Title: Streptococcus pneumoniae guaA – GMP synthase [glutamine-hydrolyzing]

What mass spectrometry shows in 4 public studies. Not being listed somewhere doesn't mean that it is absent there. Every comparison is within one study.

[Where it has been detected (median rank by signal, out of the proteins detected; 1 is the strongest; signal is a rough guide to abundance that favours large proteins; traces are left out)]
  cultured cells	#74 of 1100 (4 studies, 46 to 180)

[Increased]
  cultures of Streptococcus pneumoniae strain 4496 | RPMI with glucose vs serum | 1.9× (n=6)
  cultures of Streptococcus pneumoniae strain 4496 | RPMI with galactose vs serum | 1.6× (n=6)
  cultures of Streptococcus pneumoniae strain 4559 | RPMI with glucose vs serum | 3× (n=6)
  cultures of Streptococcus pneumoniae strain 4559 | RPMI with galactose vs serum | 2.6× (n=6); this study has 2 more such comparisons